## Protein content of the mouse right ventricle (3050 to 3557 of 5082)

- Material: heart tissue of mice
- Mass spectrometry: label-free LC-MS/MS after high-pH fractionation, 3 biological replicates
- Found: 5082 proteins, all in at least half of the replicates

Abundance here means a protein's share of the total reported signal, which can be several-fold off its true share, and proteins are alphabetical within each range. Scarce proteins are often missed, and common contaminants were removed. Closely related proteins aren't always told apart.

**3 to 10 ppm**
- "SEPT10", septin 10
- Abcc1, Multidrug resistance-associated protein 1
- Abcc4, ATP-binding cassette sub-family C member 4
- Abcg2, ATP-binding cassette, sub-family G (WHITE), member 2
- Abhd16a, Phosphatidylserine lipase ABHD16A
- Abhd5, 1-acylglycerol-3-phosphate O-acyltransferase ABHD5
- Abi1, Abl interactor 1
- Acox3, Peroxisomal acyl-coenzyme A oxidase 3
- Actn3, Alpha-actinin-3
- Actr3b, Actin-related protein 3B
- Ada, Adenosine deaminase
- Adipoq, Adiponectin
- Adissp, Adipose-secreted signaling protein
- Adnp, Activity-dependent neuroprotector homeobox protein
- Adprs, ADP-ribosylhydrolase ARH3
- Afap1l1, Actin filament-associated protein 1-like 1
- Agpat5, 1-acyl-sn-glycerol-3-phosphate acyltransferase epsilon
- Ahcyl2, Putative adenosylhomocysteinase 3
- Ahsa2, Activator of 90 kDa heat shock protein ATPase homolog 2
- Akap13, A kinase (PRKA) anchor protein 13
- Akap6, A kinase (PRKA) anchor protein 6
- Akap8, A-kinase anchor protein 8
- Alkbh3, alkB, alkylation repair homolog 3 (E. coli)
- Alox12, Polyunsaturated fatty acid lipoxygenase ALOX12
- Alox5, Polyunsaturated fatty acid 5-lipoxygenase
- Ankrd17, Ankyrin repeat domain-containing protein 17
- Antxr2, Anthrax toxin receptor 2
- Apoc2, Apolipoprotein C-II
- Aqp1, Aquaporin-1
- Arglu1, Arginine and glutamate-rich protein 1
- Arhgap10, Rho GTPase-activating protein 10
- Arhgap17, Rho GTPase-activating protein 17
- Arhgap18, Rho GTPase-activating protein 18
- Arhgef6, Rho guanine nucleotide exchange factor 6
- Arid1a, AT rich interactive domain 1A (SWI-like)
- Arih2, E3 ubiquitin-protein ligase ARIH2
- Arl6ip5, PRA1 family protein 3
- Asl, Argininosuccinate lyase
- Aspn, Asporin
- Ass1, Argininosuccinate synthase
- Atg16l1, Autophagy-related protein 16-1
- Atg7, Ubiquitin-like modifier-activating enzyme ATG7
- Atl1, Atlastin-1
- Atp6v0d1, V-type proton ATPase subunit d 1
- Atp8a1, Phospholipid-transporting ATPase IA
- Atxn10, Ataxin-10
- Bltp2, Bridge-like lipid transfer protein family member 2
- Borcs5, BLOC-1-related complex subunit 5
- Ca4, Carbonic anhydrase 4
- Card19, Caspase recruitment domain-containing protein 19
- Cav2, Caveolin-2
- Ccdc6, Coiled-coil domain-containing protein 6
- Cd38, ADP-ribosyl cyclase/cyclic ADP-ribose hydrolase 1
- Cd59a, CD59A glycoprotein
- Cd5l, CD5 antigen-like
- Cdc42ep1, CDC42 effector protein (Rho GTPase binding) 1
- Cdk5rap3, CDK5 regulatory subunit-associated protein 3
- Cds2, Phosphatidate cytidylyltransferase 2
- Cert1, Ceramide transfer protein
- Chchd1, Small ribosomal subunit protein mS37
- Chid1, chitinase domain containing 1
- Chm, choroidermia
- Chmp5, Charged multivesicular body protein 5
- Chmp6, Charged multivesicular body protein 6
- Ciao1, Probable cytosolic iron-sulfur protein assembly protein CIAO1
- Clec3b, C-type lectin domain family 3, member b
- Cmc4, Cx9C motif-containing protein 4
- Cmtr1, Cap-specific mRNA (nucleoside-2'-O-)-methyltransferase 1
- Cnn1, Calponin-1
- Cnpy3, Protein canopy homolog 3
- Cnpy4, Protein canopy homolog 4
- Cog5, Conserved oligomeric Golgi complex subunit 5
- Colgalt1, Procollagen galactosyltransferase 1
- Comtd1, Catechol O-methyltransferase domain-containing protein 1
- Cpe, Carboxypeptidase E
- Crkl, Crk-like protein
- Crlf3, Cytokine receptor-like factor 3
- Crot, Peroxisomal carnitine O-octanoyltransferase
- Cryzl2, Quinone oxidoreductase-like protein 2
- Cstf2, Cleavage stimulation factor subunit 2
- Ctcf, Transcriptional repressor CTCF
- Ctsc, Dipeptidyl peptidase 1
- Cux1, cut-like homeobox 1
- Cxadr, Coxsackievirus and adenovirus receptor homolog
- D8Ertd738e, Leydig cell tumor 10 kDa protein homolog
- Dbn1, Drebrin
- Dcaf11, DDB1- and CUL4-associated factor 11
- Dctn6, Dynactin subunit 6
- Dctpp1, dCTP pyrophosphatase 1
- Dcun1d1, DCN1, defective in cullin neddylation 1, domain containing 1 (S. cerevisiae)
- Dcxr, L-xylulose reductase
- Dhx29, ATP-dependent RNA helicase DHX29
- Dis3, Exosome complex exonuclease RRP44
- Dis3l2, DIS3-like exonuclease 2
- Dmpk, Myotonin-protein kinase
- Dnajb1, DnaJ homolog subfamily B member 1
- Dnajb12, DnaJ homolog subfamily B member 12
- Dnajb2, DnaJ homolog subfamily B member 2
- Dnajc10, DnaJ homolog subfamily C member 10
- Dnajc24, DnaJ homolog subfamily C member 24
- Dnajc4, DnaJ (Hsp40) homolog, subfamily C, member 4
- Dnajc5, DnaJ homolog subfamily C member 5
- Dock1, Dedicator of cytokinesis protein 1
- Dock6, Dedicator of cytokinesis protein 6
- Dock9, dedicator of cytokinesis 9
- Dpysl4, dihydropyrimidinase-like 4
- Drap1, Dr1-associated corepressor
- Dtd1, D-aminoacyl-tRNA deacylase 1
- Dtd2, D-aminoacyl-tRNA deacylase 2
- Dynlt1, Dynein light chain Tctex-type 1
- Ehd3, EH domain-containing protein 3
- Eif2b5, Translation initiation factor eIF2B subunit epsilon
- Eif4ebp1, Eukaryotic translation initiation factor 4E-binding protein 1
- Eif4g3, eukaryotic translation initiation factor 4 gamma, 3
- Elmo1, Engulfment and cell motility protein 1
- Elp1, Elongator complex protein 1
- Endod1, Endonuclease domain-containing 1 protein
- Enpp4, Bis(5'-adenosyl)-triphosphatase enpp4
- Enpp6, Glycerophosphocholine cholinephosphodiesterase ENPP6
- ENSMUSG00000031983, Uncharacterized protein C1orf198 homolog
- ENSMUSG00000037145, RIKEN cDNA 2210407C18 gene
- Epdr1, Mammalian ependymin-related protein 1
- Epm2aip1, EPM2A-interacting protein 1
- Epn2, Epsin-2
- Eps15, Epidermal growth factor receptor substrate 15
- Eri3, ERI1 exoribonuclease 3
- Exoc3, Exocyst complex component 3
- Exoc4, Exocyst complex component 4
- Exoc5, Exocyst complex component 5
- F11r, Junctional adhesion molecule A
- Faf2, FAS-associated factor 2
- Fam114a1, Protein Noxp20
- Fam120c, Constitutive coactivator of PPAR-gamma-like protein 2
- Fam185a, Protein FAM185A
- Fam3c, Protein FAM3C
- Fbl, rRNA 2'-O-methyltransferase fibrillarin
- Fkbp15, FK506-binding protein 15
- Fkbp9, Peptidyl-prolyl cis-trans isomerase FKBP9
- Fmo5, Flavin-containing monooxygenase 5
- Fnbp1, Formin-binding protein 1
- Fry, Protein furry homolog
- Fubp3, far upstream element (FUSE) binding protein 3
- Fyb1, FYN-binding protein 1
- Gab1, GRB2-associated-binding protein 1
- Gak, cyclin G associated kinase
- Galnt2, Polypeptide N-acetylgalactosaminyltransferase 2
- Gatad2b, Transcriptional repressor p66-beta
- Gdpd1, Lysophospholipase D GDPD1
- Gfpt2, Glutamine--fructose-6-phosphate aminotransferase [isomerizing] 2
- Gga2, ADP-ribosylation factor-binding protein GGA2
- Ggps1, Geranylgeranyl pyrophosphate synthase
- Ghitm, Growth hormone-inducible transmembrane protein
- Gmppa, Mannose-1-phosphate guanylyltransferase regulatory subunit alpha
- Gna13, Guanine nucleotide-binding protein subunit alpha-13
- Gnb5, Guanine nucleotide-binding protein subunit beta-5
- Gnl1, Guanine nucleotide-binding protein-like 1
- Golim4, Golgi integral membrane protein 4
- Gosr1, Golgi SNAP receptor complex member 1
- Gosr2, Golgi SNAP receptor complex member 2
- Gp1ba, Platelet glycoprotein Ib alpha chain
- Gpc4, Glypican-4
- Gstt2, Glutathione S-transferase theta-2
- Habp4, hyaluronic acid binding protein 4
- Hdac5, histone deacetylase 5
- Hdac6, Protein deacetylase HDAC6
- Hdgfl2, Hepatoma-derived growth factor-related protein 2
- Hexb, Beta-hexosaminidase subunit beta
- Hmgn1, Non-histone chromosomal protein HMG-14
- Ifi47, interferon gamma inducible protein 47
- Ifitm3, Interferon-induced transmembrane protein 3
- Ikbkg, NF-kappa-B essential modulator
- Ilkap, Integrin-linked kinase-associated serine/threonine phosphatase 2C
- Ilvbl, 2-hydroxyacyl-CoA lyase 2
- Impact, Protein IMPACT
- Ipo9, importin 9
- Irf2bp2, Interferon regulatory factor 2-binding protein 2
- Irgq, Immunity-related GTPase family Q protein
- Itga9, Integrin alpha-9
- Itgb4, Integrin beta-4
- Itgb5, integrin beta 5
- Itsn2, intersectin 2
- Kdm5a, lysine (K)-specific demethylase 5A
- Kif13b, kinesin family member 13B
- Kif1b, Kinesin-like protein KIF1B
- Kif2a, Kinesin-like protein KIF2A
- Kifbp, KIF-binding protein
- Klhl40, kelch-like 40
- Kng2, kininogen 2
- Lamtor2, Ragulator complex protein LAMTOR2
- Lamtor5, late endosomal/lysosomal adaptor, MAPK and MTOR activator 5
- Lancl1, Glutathione S-transferase LANCL1
- Larp7, La-related protein 7
- Ldah, RIKEN cDNA 1110057K04 gene
- Lemd2, LEM domain-containing protein 2
- Lima1, LIM domain and actin-binding protein 1
- Lrrc1, leucine rich repeat containing 1
- Lrrc40, leucine rich repeat containing 40
- Lrrfip2, leucine rich repeat (in FLII) interacting protein 2
- Lsm14a, Protein LSM14 homolog A
- Lsm3, U6 snRNA-associated Sm-like protein LSm3
- Lsm7, U6 snRNA-associated Sm-like protein LSm7
- Lsm8, U6 snRNA-associated Sm-like protein LSm8
- Lsp1, Lymphocyte-specific protein 1
- Luc7l3, Luc7-like protein 3
- Luzp1, Leucine zipper protein 1
- Lxn, Latexin
- Lyn, Tyrosine-protein kinase Lyn
- Lyrm1, LYR motif-containing protein 1
- Lyz2, Lysozyme C-2
- Macf1, microtubule-actin crosslinking factor 1
- Mad1l1, Mitotic spindle assembly checkpoint protein MAD1
- Maged2, melanoma antigen, family D, 2
- Magi3, membrane associated guanylate kinase, WW and PDZ domain containing 3
- Magoh, Protein mago nashi homolog
- Man2b2, Epididymis-specific alpha-mannosidase
- Man2c1, Alpha-mannosidase 2C1
- Map1lc3b, Microtubule-associated protein 1 light chain 3 beta
- Map4k5, Mitogen-activated protein kinase kinase kinase kinase 5
- Map7, microtubule-associated protein 7
- Mapk12, Mitogen-activated protein kinase 12
- Mbl2, Mannose-binding protein C
- Mcl1, Induced myeloid leukemia cell differentiation protein Mcl-1 homolog
- Mcrip2, MAPK regulated corepressor interacting protein 2
- Mcu, Calcium uniporter protein, mitochondrial
- Med15, Mediator of RNA polymerase II transcription subunit 15
- Mief1, Mitochondrial dynamics protein MID51
- Mief2, Mitochondrial dynamics protein MID49
- Minpp1, Multiple inositol polyphosphate phosphatase 1
- Mknk1, MAP kinase-interacting serine/threonine kinase 1
- Mmrn1, multimerin 1
- Mob1a/Mob1b, MOB kinase activator 1A
- Mob2, MOB kinase activator 2
- Mocs1, Molybdenum cofactor biosynthesis protein 1
- Mocs3, Adenylyltransferase and sulfurtransferase MOCS3
- Mpp7, membrane protein, palmitoylated 7 (MAGUK p55 subfamily member 7)
- Mrc2, C-type mannose receptor 2
- Mrm1, rRNA methyltransferase 1, mitochondrial
- Mrm3, rRNA methyltransferase 3, mitochondrial
- Mrps18c, Small ribosomal subunit protein bS18m
- Mtr, Methionine synthase
- Mtrfr, Mitochondrial translation release factor in rescue
- Mup10, major urinary protein 10
- Mup3, major urinary protein 3
- Myo5a, Unconventional myosin-Va
- Naga, Alpha-N-acetylgalactosaminidase
- Nbas, neuroblastoma amplified sequence
- Ndufaf8, NADH dehydrogenase [ubiquinone] 1 alpha subcomplex assembly factor 8
- Nedd4l, neural precursor cell expressed, developmentally down-regulated gene 4-like
- Nfic, Nuclear factor 1 C-type
- Nfix, nuclear factor I/X
- Nfkb2, Nuclear factor NF-kappa-B p100 subunit
- Nmral1, NmrA-like family domain-containing protein 1
- Nos3, Nitric oxide synthase 3
- Npc2, NPC intracellular cholesterol transporter 2
- Nr3c1, Glucocorticoid receptor
- Nsdhl, Sterol-4-alpha-carboxylate 3-dehydrogenase, decarboxylating
- Nt5c, 5'(3')-deoxyribonucleotidase, cytosolic type
- Ntn1, Netrin-1
- Nubp2, Cytosolic Fe-S cluster assembly factor NUBP2
- Nudt21, Cleavage and polyadenylation specificity factor subunit 5
- Nudt6, nudix (nucleoside diphosphate linked moiety X)-type motif 6
- Nup205, nucleoporin 205
- Nup214, Nuclear pore complex protein Nup214
- Nup62, Nuclear pore glycoprotein p62
- Nup98, nucleoporin 98
- Nwd2, NACHT and WD repeat domain-containing protein 2
- Odr4, Protein odr-4 homolog
- P3h1, leprecan 1
- Paip1, Polyadenylate-binding protein-interacting protein 1
- Pald1, phosphatase domain containing, paladin 1
- Papss2, Bifunctional 3'-phosphoadenosine 5'-phosphosulfate synthase 2
- Parp12, Protein mono-ADP-ribosyltransferase PARP12
- Parp3, Protein mono-ADP-ribosyltransferase PARP3
- Pars2, prolyl-tRNA synthetase (mitochondrial)(putative)
- Pbdc1, Protein PBDC1
- Pcdh1, protocadherin 1
- Pcsk1n, ProSAAS
- Pdcd6, Programmed cell death protein 6
- Pde1c, Dual specificity calcium/calmodulin-dependent 3',5'-cyclic nucleotide phosphodiesterase 1C
- Pde4a, 3',5'-cyclic-AMP phosphodiesterase 4A
- Pdia5, Protein disulfide-isomerase A5
- Pdp2, [Pyruvate dehydrogenase [acetyl-transferring]]-phosphatase 2, mitochondrial
- Pef1, Peflin
- Pet117, Protein PET117 homolog, mitochondrial
- Pex16, Peroxisomal membrane protein PEX16
- Pex3, Peroxisomal biogenesis factor 3
- Pfdn4, prefoldin 4
- Pgrmc2, Membrane-associated progesterone receptor component 2
- Phkg1, Phosphorylase b kinase gamma catalytic chain, skeletal muscle/heart isoform
- Phykpl, 5-phosphohydroxy-L-lysine phospho-lyase
- Pigk, phosphatidylinositol glycan anchor biosynthesis, class K
- Pip4p2, Type 2 phosphatidylinositol 4,5-bisphosphate 4-phosphatase
- Pir, Pirin
- Pithd1, PITH domain-containing protein 1
- Pkn2, Serine/threonine-protein kinase N2
- Plaat3, Phospholipase A and acyltransferase 3
- Plbd2, Putative phospholipase B-like 2
- Plcg2, 1-phosphatidylinositol 4,5-bisphosphate phosphodiesterase gamma-2
- Plekhf1, Pleckstrin homology domain-containing family F member 1
- Plekho2, Pleckstrin homology domain-containing family O member 2
- Pln, Phospholamban
- Plod3, Multifunctional procollagen lysine hydroxylase and glycosyltransferase LH3
- Pm20d1, N-fatty-acyl-amino acid synthase/hydrolase PM20D1
- Pnkp, polynucleotide kinase 3- phosphatase
- Poglut3, Protein O-glucosyltransferase 3
- Polg, polymerase (DNA directed), gamma
- Pon1, Serum paraoxonase/arylesterase 1
- Pon2, Serum paraoxonase/arylesterase 2
- Ppfibp1, Liprin-beta-1
- Ppm1k, Protein phosphatase Mn(2+)-dependent 1K
- Ppp1cc, Serine/threonine-protein phosphatase PP1-gamma catalytic subunit
- Ppp1r14b, Protein phosphatase 1 regulatory subunit 14B
- Ppp1r3d, protein phosphatase 1, regulatory subunit 3D
- Ppp2cb, Serine/threonine-protein phosphatase 2A catalytic subunit beta isoform
- Ppp3cb, Serine/threonine-protein phosphatase 2B catalytic subunit beta isoform
- Ppp6r2, protein phosphatase 6, regulatory subunit 2
- Prkab1, 5'-AMP-activated protein kinase subunit beta-1
- Prkab2, 5'-AMP-activated protein kinase subunit beta-2
- Prp4k, Serine/threonine-protein kinase PRP4 homolog
- Prpf3, U4/U6 small nuclear ribonucleoprotein Prp3
- Prpf31, U4/U6 small nuclear ribonucleoprotein Prp31
- Prpf40a, PRP40 pre-mRNA processing factor 40 homolog A (yeast)
- Prps2, Ribose-phosphate pyrophosphokinase 2
- Prpsap1, phosphoribosyl pyrophosphate synthetase-associated protein 1
- Prrc1, Protein PRRC1
- Prrc2a, Protein PRRC2A
- Psip1, PC4 and SFRS1-interacting protein
- Psme4, Proteasome activator complex subunit 4
- Ptbp2, Polypyrimidine tract-binding protein 2
- Ptbp3, polypyrimidine tract binding protein 3
- Ptk2, Focal adhesion kinase 1
- Ptp4a2, Protein tyrosine phosphatase type IVA 2
- Ptpn12, Tyrosine-protein phosphatase non-receptor type 12
- Pym1, Partner of Y14 and mago
- Rabep2, Rab GTPase-binding effector protein 2
- Rabgap1, Rab GTPase-activating protein 1
- Rabif, Guanine nucleotide exchange factor MSS4
- Rabl6, Rab-like protein 6
- Raf1, RAF proto-oncogene serine/threonine-protein kinase
- Ralgapb, Ral GTPase activating protein, beta subunit (non-catalytic)
- Raly, RNA-binding protein Raly
- Rap1gap2, Rap1 GTPase-activating protein 2
- Rasa3, Ras GTPase-activating protein 3
- Rb1cc1, RB1-inducible coiled-coil protein 1
- Rbfox1, RNA binding protein fox-1 homolog 1
- Rbm15, RNA-binding protein 15
- Rchy1, RING finger and CHY zinc finger domain-containing protein 1
- Reps1, RalBP1-associated Eps domain-containing protein 1
- Retn, Resistin
- Rgs10, Regulator of G-protein signaling 10
- Rida, 2-iminobutanoate/2-iminopropanoate deaminase
- Ripk1, Receptor-interacting serine/threonine-protein kinase 1
- Ripor1, Rho family-interacting cell polarization regulator 1
- Rmdn3, Regulator of microtubule dynamics protein 3
- Rnaset2b, ribonuclease T2B
- Rnf14, E3 ubiquitin-protein ligase RNF14
- Rnf214, RING finger protein 214
- Rnmt, mRNA cap guanine-N(7) methyltransferase
- RO60, RNA-binding protein Ro60
- Rpa2, Replication protein A 32 kDa subunit
- Rpe, Ribulose-phosphate 3-epimerase
- Rprd1b, Regulation of nuclear pre-mRNA domain-containing protein 1B
- Rps6kb2, Ribosomal protein S6 kinase beta-2
- Rptor, regulatory associated protein of MTOR, complex 1
- Rpusd4, Pseudouridylate synthase RPUSD4, mitochondrial
- Rragc, Ras-related GTP-binding protein C
- Rsl1d1, Ribosomal L1 domain-containing protein 1
- Rufy3, Protein RUFY3
- Rwdd1, RWD domain-containing protein 1
- S100a16, Protein S100-A16
- Saa4, Serum amyloid A-4 protein
- Samd4a, Protein Smaug homolog 1
- Sbk2, Serine/threonine-protein kinase SBK2
- Scamp2, Secretory carrier-associated membrane protein 2
- Scoc, Short coiled-coil protein
- Scrib, Protein scribble homolog
- Sec63, Translocation protein SEC63 homolog
- Selenop, Selenoprotein P
- Sephs1, Selenide, water dikinase 1
- Sepsecs, O-phosphoseryl-tRNA(Sec) selenium transferase
- Septin5, Septin-5
- Serac1, Protein SERAC1
- Serpina10, Protein Z-dependent protease inhibitor
- Serpina3m, Serine protease inhibitor A3M
- Sestd1, SEC14 domain and spectrin repeat-containing protein 1
- Setd7, Histone-lysine N-methyltransferase SETD7
- Sf3a2, splicing factor 3a, subunit 2
- Sf3b5, Splicing factor 3B subunit 5
- Sgpl1, Sphingosine-1-phosphate lyase 1
- Skic2, Superkiller complex protein 2
- Skic3, Superkiller complex protein 3
- Skt, Sickle tail protein
- Slc25a16, Solute carrier family 25 member 16
- Slc25a34, Solute carrier family 25 member 34
- Slc25a51, solute carrier family 25, member 51
- Slc27a4, Long-chain fatty acid transport protein 4
- Slc3a2, Amino acid transporter heavy chain SLC3A2
- Slfn5, Schlafen family member 5
- Slit3, Slit homolog 3 protein
- Smap2, Stromal membrane-associated protein 2
- Smarca4, SWI/SNF-related matrix-associated actin-dependent regulator of chromatin subfamily A member 4
- Smarcb1, SWI/SNF-related matrix-associated actin-dependent regulator of chromatin subfamily B member 1
- Smarce1, SWI/SNF-related matrix-associated actin-dependent regulator of chromatin subfamily E member 1
- Smchd1, Structural maintenance of chromosomes flexible hinge domain-containing protein 1
- Smim26, predicted gene 561
- Smpd4, Sphingomyelin phosphodiesterase 4
- Smu1, WD40 repeat-containing protein SMU1
- Smyd5, Protein-lysine N-trimethyltransferase SMYD5
- Snrpa1, U2 small nuclear ribonucleoprotein A'
- Snrpc, U1 small nuclear ribonucleoprotein C
- Snrpe, Small nuclear ribonucleoprotein E
- Snx4, Sorting nexin-4
- Snx9, Sorting nexin-9
- Spag7, Sperm-associated antigen 7
- Spryd7, SPRY domain-containing protein 7
- Src, Proto-oncogene tyrosine-protein kinase Src
- Srgap2, SLIT-ROBO Rho GTPase-activating protein 2
- Srm, Spermidine synthase
- Srp19, signal recognition particle 19
- Srpk2, serine/arginine-rich protein specific kinase 2
- Srrm1, serine/arginine repetitive matrix 1
- Srsf11, serine/arginine-rich splicing factor 11
- Srsf4, serine/arginine-rich splicing factor 4
- Stat5a, Signal transducer and activator of transcription 5A
- Stau1, staufen (RNA binding protein) homolog 1 (Drosophila)
- Stau2, Double-stranded RNA-binding protein Staufen homolog 2
- Stbd1, Starch-binding domain-containing protein 1
- Stim1, Stromal interaction molecule 1
- Stmn1, Stathmin
- Stx16, Syntaxin-16
- Sumo3, Small ubiquitin-related modifier 3
- Syn2, Synapsin-2
- Synj1, synaptojanin 1
- Synpo2l, Synaptopodin 2-like protein
- Sypl1, Synaptophysin-like protein 1
- Tanc1, Protein TANC1
- Tapbp, TAP binding protein
- Tax1bp3, Tax1-binding protein 3
- Tbcc, tubulin-specific chaperone C
- Tbce, Tubulin-specific chaperone E
- Tbcel, Tubulin-specific chaperone cofactor E-like protein
- Tcof1, Treacle protein
- Tcp11l2, T-complex protein 11-like protein 2
- Tfeb, transcription factor EB
- Timm17a, Mitochondrial import inner membrane translocase subunit Tim17-A
- Tm9sf3, transmembrane 9 superfamily member 3
- Tma7, Translation machinery-associated protein 7
- Tmed2, Transmembrane emp24 domain-containing protein 2
- Tmed3, Transmembrane emp24 domain-containing protein 3
- Tmem141, Transmembrane protein 141
- Tmem177, Transmembrane protein 177
- Tmem205, transmembrane protein 205
- Tmem263, Transmembrane protein 263
- Tmem30a, Cell cycle control protein 50A
- Tmod3, Tropomodulin-3
- Tns3, Tensin-3
- Tor1aip2, Torsin-1A-interacting protein 2
- Tpmt, thiopurine methyltransferase
- Tprg1l, Tumor protein p63-regulated gene 1-like protein
- Tra2b, Transformer-2 protein homolog beta
- Trafd1, TRAF-type zinc finger domain-containing protein 1
- Trappc11, Trafficking protein particle complex subunit 11
- Trappc3, Trafficking protein particle complex subunit 3
- Trappc5, Trafficking protein particle complex subunit 5
- Trim32, E3 ubiquitin-protein ligase TRIM32
- Trim47, E3 ubiquitin-protein ligase TRIM47
- Trip12, E3 ubiquitin-protein ligase TRIP12
- Trip6, Thyroid receptor-interacting protein 6
- Tsc2, tuberous sclerosis 2
- Tsc22d2, TSC22 domain family protein 2
- Tsc22d3, TSC22 domain family protein 3
- Tsnax, Translin-associated protein X
- Tspan7, Tetraspanin-7
- Tstd3, Thiosulfate sulfurtransferase/rhodanese-like domain-containing protein 3
- Twsg1, Twisted gastrulation protein homolog 1
- Txndc9, Thioredoxin domain-containing protein 9
- U2surp, U2 snRNP-associated SURP motif-containing protein
- Ube2g1, Ubiquitin-conjugating enzyme E2 G1
- Ube2i, ubiquitin-conjugating enzyme E2I
- Ube2r2, Ubiquitin-conjugating enzyme E2 R2
- Ubr1, E3 ubiquitin-protein ligase UBR1
- Ubxn4, UBX domain protein 4
- Ubxn7, UBX domain protein 7
- Ufsp2, Ufm1-specific protease 2
- Vamp2, Vesicle-associated membrane protein 2
- Vamp8, vesicle-associated membrane protein 8
- Vps26c, Vacuolar protein sorting-associated protein 26C
- Vps33a, Vacuolar protein sorting-associated protein 33A
- Vps35l, VPS35 endosomal protein-sorting factor-like
- Vps37b, Vacuolar protein sorting-associated protein 37B
- Vti1b, vesicle transport through interaction with t-SNAREs 1B
- Wasl, Actin nucleation-promoting factor WASL
- Wdr13, WD repeat-containing protein 13
- Wdr44, WD repeat-containing protein 44
- Wdsub1, WD repeat, SAM and U-box domain-containing protein 1
- Wipf1, WAS/WASL-interacting protein family member 1
- Xirp2, Xin actin-binding repeat-containing protein 2
- Xpo7, exportin 7
- Xrn2, 5'-3' exoribonuclease 2
- Yes1, Tyrosine-protein kinase Yes
- Yif1b, Protein YIF1B
- Ythdf1, YTH domain-containing family protein 1
- Zc3h15, Zinc finger CCCH domain-containing protein 15
- Zfpl1, Zinc finger protein-like 1
- Zfyve16, Zinc finger FYVE domain-containing protein 16
- Znf512, Zinc finger protein 512
- Znfx1, NFX1-type zinc finger-containing protein 1
- Zw10, Centromere/kinetochore protein zw10 homolog